Title: Mesocricetus auratus Acyl-coenzyme A thioesterase 13 (Acot13)

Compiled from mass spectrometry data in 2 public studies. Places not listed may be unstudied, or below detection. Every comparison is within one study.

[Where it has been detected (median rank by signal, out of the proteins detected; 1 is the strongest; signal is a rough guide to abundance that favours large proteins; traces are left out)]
- inferior colliculus	#1300 of 5000 (1 study)
- BHK-21 cells	#2500 of 7000 (1 study)

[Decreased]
- 4 °C cold exposure vs 37 °C, in hamster BHK-21 fibroblast cells: 1.8x (n=4)